I79_001268, Histone acetyltransferase type B catalytic subunit in Cricetulus griseus [G3GUB4]

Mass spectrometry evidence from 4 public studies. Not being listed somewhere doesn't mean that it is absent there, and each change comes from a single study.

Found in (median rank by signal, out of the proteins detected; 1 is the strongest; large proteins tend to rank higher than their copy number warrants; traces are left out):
• CHO-K1 cells; rank 740 of 3700 (4 studies, 470 to 2000)
• CHO-K1GS cells; rank 1400 of 4700 (1 study)

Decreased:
• non-antibody-producing CHO-K1GS cells grown in shake-flask culture; stationary phase (168 h) vs exponential growth phase (96 h): 1.6-fold (n=4)